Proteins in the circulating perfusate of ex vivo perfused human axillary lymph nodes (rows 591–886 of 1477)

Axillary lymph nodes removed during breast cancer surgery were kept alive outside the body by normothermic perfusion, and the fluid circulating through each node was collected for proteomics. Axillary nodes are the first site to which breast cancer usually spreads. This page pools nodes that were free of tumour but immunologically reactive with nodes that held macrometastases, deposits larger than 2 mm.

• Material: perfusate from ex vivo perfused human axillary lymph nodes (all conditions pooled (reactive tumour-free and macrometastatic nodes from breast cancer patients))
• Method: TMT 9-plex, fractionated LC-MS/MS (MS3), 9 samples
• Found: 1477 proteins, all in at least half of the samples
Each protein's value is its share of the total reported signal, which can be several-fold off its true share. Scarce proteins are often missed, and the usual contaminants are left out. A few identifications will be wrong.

• TXNRD1 [Q16881]; 0.026%
• BSG [P35613]; 0.026%
• S100A11 [P31949]; 0.026%
• IGLV1-47 [P01700]; 0.026%
• CFHR5 [Q9BXR6]; 0.026%
• CTSC [P53634]; 0.026%
• BCAP29 [Q9UHQ4]; 0.026%
• COL6A1 [P12109]; 0.026%
• WARS1 [P23381]; 0.026%
• PGLYRP2 [Q96PD5]; 0.026%
• HADH [Q16836]; 0.025%
• PRELP [P51888]; 0.025%
• ZYX [Q15942]; 0.025%
• OXSR1 [O95747]; 0.025%
• EEF1B2 [P24534]; 0.025%
• CCT4 [P50991]; 0.025%
• MPST [P25325]; 0.025%
• PREP [P48147]; 0.025%
• HSPA12A [O43301]; 0.025%
• VPS29 [Q9UBQ0]; 0.025%
• BLVRA [P53004]; 0.025%
• PRKAR2B [P31323]; 0.025%
• HEXA [P06865]; 0.025%
• CYCS [P99999]; 0.025%
• CLTA [P09496]; 0.025%
• ALDH1L1 [O75891]; 0.025%
• LHPP [Q9H008]; 0.025%
• NAGK [Q9UJ70]; 0.024%
• DSTN [P60981]; 0.024%
• FIS1 [Q9Y3D6]; 0.024%
• GLRX3 [O76003]; 0.024%
• EPS15 [P42566]; 0.024%
• HPRT1 [P00492]; 0.024%
• MAPT [P10636]; 0.024%
• S100A13 [Q99584]; 0.024%
• PRKAR2A [P13861]; 0.024%
• HNRNPR [O43390]; 0.024%
• PDCD5 [O14737]; 0.024%
• DAB2 [P98082]; 0.024%
• H3C1 [P68431]; 0.024%
• ENDOD1 [O94919]; 0.024%
• PA2G4 [Q9UQ80]; 0.024%
• RPS9 [P46781]; 0.024%
• PKLR [P30613]; 0.023%
• KHSRP [Q92945]; 0.023%
• HNRNPA3 [P51991]; 0.023%
• KRT8 [P05787]; 0.023%
• FSTL1 [Q12841]; 0.023%
• HSPB6 [O14558]; 0.023%
• GUSB [P08236]; 0.023%
• APOL1 [O14791]; 0.023%
• CFL2 [Q9Y281]; 0.023%
• DNAJC8 [O75937]; 0.023%
• TMOD3 [Q9NYL9]; 0.023%
• DDAH1 [O94760]; 0.023%
• GSS [P48637]; 0.023%
• PSMD4 [P55036]; 0.023%
• SEC22B [O75396]; 0.023%
• SET [Q01105]; 0.023%
• KCTD12 [Q96CX2]; 0.023%
• MVP [Q14764]; 0.023%
• UBQLN1 [Q9UMX0]; 0.022%
• NAXE [Q8NCW5]; 0.022%
• PHYKPL [Q8IUZ5]; 0.022%
• PCYOX1 [Q9UHG3]; 0.022%
• TPP2 [P29144]; 0.022%
• GLIPR2 [Q9H4G4]; 0.022%
• ARF3 [P61204]; 0.022%
• IGLV1-51 [P01701]; 0.022%
• FLNC [Q14315]; 0.022%
• STMN1 [P16949]; 0.022%
• HYI [Q5T013]; 0.022%
• DNAJA2 [O60884]; 0.022%
• CSTB [P04080]; 0.022%
• PSMB5 [P28074]; 0.022%
• PROS1 [P07225]; 0.022%
• ADIRF [Q15847]; 0.022%
• SERPINB1 [P30740]; 0.022%
• IGFBP7 [Q16270]; 0.022%
• HIBADH [P31937]; 0.021%
• VNN1 [O95497]; 0.021%
• NUCB2 [P80303]; 0.021%
• CTSH [P09668]; 0.021%
• TP53I3 [Q53FA7]; 0.021%
• CYB5R3 [P00387]; 0.021%
• COL15A1 [P39059]; 0.021%
• PSMC2 [P35998]; 0.021%
• BCAP31 [P51572]; 0.021%
• RGN [Q15493]; 0.021%
• FCN3 [O75636]; 0.021%
• CZIB [Q9NWV4]; 0.021%
• HADHA [P40939]; 0.021%
• PYCARD [Q9ULZ3]; 0.021%
• SSB [P05455]; 0.021%
• DMD [P11532]; 0.021%
• HEXB [P07686]; 0.021%
• USP15 [Q9Y4E8]; 0.021%
• C7 [P10643]; 0.021%
• GNS [P15586]; 0.021%
• ETFB [P38117]; 0.021%
• GGH [Q92820]; 0.021%
• ITIH3 [Q06033]; 0.021%
• IGHV3-72 [A0A0B4J1Y9]; 0.021%
• DNAJB1 [P25685]; 0.021%
• IGHV4-39 [P01824]; 0.021%
• CNN3 [Q15417]; 0.021%
• NAMPT [P43490]; 0.021%
• NUCB1 [Q02818]; 0.021%
• HADHB [P55084]; 0.021%
• ADK [P55263]; 0.02%
• ACY1 [Q03154]; 0.02%
• RCN2 [Q14257]; 0.02%
• FKBP3 [Q00688]; 0.02%
• CD2AP [Q9Y5K6]; 0.02%
• FKBP4 [Q02790]; 0.02%
• SCRN1 [Q12765]; 0.02%
• ECHS1 [P30084]; 0.02%
• PRKAR1A [P10644]; 0.02%
• CRP [P02741]; 0.02%
• NIF3L1 [Q9GZT8]; 0.02%
• MASP2 [O00187]; 0.02%
• THOP1 [P52888]; 0.02%
• RACK1 [P63244]; 0.02%
• PSMD2 [Q13200]; 0.02%
• VAPA [Q9P0L0]; 0.02%
• CD59 [P13987]; 0.02%
• RAB1B [Q9H0U4]; 0.02%
• F12 [P00748]; 0.02%
• CXCL8 [P10145]; 0.02%
• EHD1 [Q9H4M9]; 0.02%
• PLXDC2 [Q6UX71]; 0.02%
• CST3 [P01034]; 0.02%
• HNRNPH3 [P31942]; 0.02%
• MAP2K1 [Q02750]; 0.019%
• CRKL [P46109]; 0.019%
• CFP [P27918]; 0.019%
• MYL12B [O14950]; 0.019%
• LUC7L2 [Q9Y383]; 0.019%
• SEPTIN7 [Q16181]; 0.019%
• LIMA1 [Q9UHB6]; 0.019%
• BGN [P21810]; 0.019%
• ANP32A [P39687]; 0.019%
• CFD [P00746]; 0.019%
• DPP4 [P27487]; 0.019%
• YBX1 [P67809]; 0.019%
• RPLP2 [P05387]; 0.019%
• F9 [P00740]; 0.019%
• IGHV3-7 [P01780]; 0.019%
• C1QB [P02746]; 0.019%
• ARL6IP5 [O75915]; 0.019%
• MTPN [P58546]; 0.019%
• NIT2 [Q9NQR4]; 0.018%
• INF2 [Q27J81]; 0.018%
• NAPRT [Q6XQN6]; 0.018%
• CD55 [P08174]; 0.018%
• RPS3A [P61247]; 0.018%
• PSMD1 [Q99460]; 0.018%
• MIF [P14174]; 0.018%
• S100A4 [P26447]; 0.018%
• SIRPA [P78324]; 0.018%
• WDR44 [Q5JSH3]; 0.018%
• RBMX [P38159]; 0.018%
• FCN2 [Q15485]; 0.018%
• IGHV3-49 [A0A0A0MS15]; 0.018%
• CYRIB [Q9NUQ9]; 0.018%
• PPP1CB [P62140]; 0.018%
• SFRP4 [Q6FHJ7]; 0.018%
• EFHD2 [Q96C19]; 0.018%
• PFDN4 [Q9NQP4]; 0.018%
• PGLS [O95336]; 0.017%
• PDIA6 [Q15084]; 0.017%
• MESD [Q14696]; 0.017%
• NPC2 [P61916]; 0.017%
• ARF4 [P18085]; 0.017%
• IGHV5-51 [A0A0C4DH38]; 0.017%
• THBS4 [P35443]; 0.017%
• GRHPR [Q9UBQ7]; 0.017%
• TXNDC5 [Q8NBS9]; 0.017%
• DSG2 [Q14126]; 0.017%
• PTGR1 [Q14914]; 0.017%
• UCHL1 [P09936]; 0.017%
• ACAT1 [P24752]; 0.017%
• DLST [P36957]; 0.017%
• AKR1C3 [P42330]; 0.017%
• KANK2 [Q63ZY3]; 0.017%
• RPL4 [P36578]; 0.017%
• C4A [P0C0L4]; 0.017%
• HCLS1 [P14317]; 0.016%
• RCN3 [Q96D15]; 0.016%
• MRC2 [Q9UBG0]; 0.016%
• PSMC4 [P43686]; 0.016%
• PSMB1 [P20618]; 0.016%
• APOF [Q13790]; 0.016%
• APOC1 [P02654]; 0.016%
• PSMC6 [P62333]; 0.016%
• SSC5D [A1L4H1]; 0.016%
• HSPA9 [P38646]; 0.016%
• KYAT3 [Q6YP21]; 0.016%
• HNRNPF [P52597]; 0.016%
• OLA1 [Q9NTK5]; 0.016%
• CSRP1 [P21291]; 0.016%
• UBAC1 [Q9BSL1]; 0.016%
• SUCLG2 [Q96I99]; 0.016%
• IGFBP3 [P17936]; 0.016%
• ERP44 [Q9BS26]; 0.016%
• IGHV6-1 [A0A0B4J1U7]; 0.016%
• IGHV3-30-5 [P0DP03]; 0.016%
• CNPY2 [Q9Y2B0]; 0.016%
• ECHDC1 [Q9NTX5]; 0.016%
• CNBP [P62633]; 0.016%
• CPB2 [Q96IY4]; 0.016%
• C11orf54 [Q9H0W9]; 0.016%
• FLOT1 [O75955]; 0.016%
• GLO1 [Q04760]; 0.016%
• HNMT [P50135]; 0.016%
• ATP6V1B2 [P21281]; 0.016%
• MYL9 [P24844]; 0.015%
• CLIC4 [Q9Y696]; 0.015%
• C1QBP [Q07021]; 0.015%
• NEXN [Q0ZGT2]; 0.015%
• SNX2 [O60749]; 0.015%
• ACTR1A [P61163]; 0.015%
• SEPTIN11 [Q9NVA2]; 0.015%
• ENOPH1 [Q9UHY7]; 0.015%
• TFRC [P02786]; 0.015%
• TXNL1 [O43396]; 0.015%
• LXN [Q9BS40]; 0.015%
• ACOT2 [P49753]; 0.015%
• COL5A1 [P20908]; 0.015%
• IDE [P14735]; 0.015%
• HINT1 [P49773]; 0.015%
• MTAP [Q13126]; 0.015%
• SERPINB6 [P35237]; 0.015%
• DPT [Q07507]; 0.015%
• CLIP1 [P30622]; 0.015%
• KRT19 [P08727]; 0.015%
• AP2A2 [O94973]; 0.014%
• LPP [Q93052]; 0.014%
• PROCR [Q9UNN8]; 0.014%
• ALDOC [P09972]; 0.014%
• EEF1G [P26641]; 0.014%
• TUBB6 [Q9BUF5]; 0.014%
• ATP2B4 [P23634]; 0.014%
• COPS4 [Q9BT78]; 0.014%
• PPP2R2A [P63151]; 0.014%
• Immunoglobulin delta heavy chain (P0DOX3); 0.014%
• EDF1 [O60869]; 0.014%
• CD209 [Q9NNX6]; 0.014%
• ARHGAP1 [Q07960]; 0.014%
• DHX9 [Q08211]; 0.014%
• SPON1 [Q9HCB6]; 0.014%
• PPP2CA [P67775]; 0.014%
• HEBP1 [Q9NRV9]; 0.014%
• AIFM1 [O95831]; 0.014%
• ARMT1 [Q9H993]; 0.014%
• PTMS [P20962]; 0.014%
• CDV3 [Q9UKY7]; 0.014%
• C4B [P0C0L5]; 0.014%
• CTSG [P08311]; 0.014%
• MGLL [Q99685]; 0.014%
• SF1 [Q15637]; 0.014%
• BAG3 [O95817]; 0.014%
• LIMS1 [P48059]; 0.013%
• FGL2 [Q14314]; 0.013%
• ABHD14B [Q96IU4]; 0.013%
• LSM8 [O95777]; 0.013%
• SUB1 [P53999]; 0.013%
• EIF4A1 [P60842]; 0.013%
• EIF4H [Q15056]; 0.013%
• ACAN [P16112]; 0.013%
• CHL1 [O00533]; 0.013%
• PTMA [P06454]; 0.013%
• KPNB1 [Q14974]; 0.013%
• RPL18 [Q07020]; 0.013%
• UACA [Q9BZF9]; 0.013%
• MTURN [Q8N3F0]; 0.013%
• DENR [O43583]; 0.013%
• RPS5 [P46782]; 0.013%
• TUFM [P49411]; 0.013%
• NAPA [P54920]; 0.013%
• UBE2O [Q9C0C9]; 0.013%
• RNASET2 [O00584]; 0.013%
• LSP1 [P33241]; 0.013%
• EWSR1 [Q01844]; 0.013%
• PSMC1 [P62191]; 0.012%
• BOLA2 [Q9H3K6]; 0.012%
• EMILIN1 [Q9Y6C2]; 0.012%
• H2BC12 [O60814]; 0.012%
• PZP [P20742]; 0.012%
• SORBS2 [O94875]; 0.012%
• NME1 [P15531]; 0.012%
• APP [P05067]; 0.012%
• NENF [Q9UMX5]; 0.012%
• COL6A2 [P12110]; 0.012%
• NRP1 [O14786]; 0.012%
• NASP [P49321]; 0.012%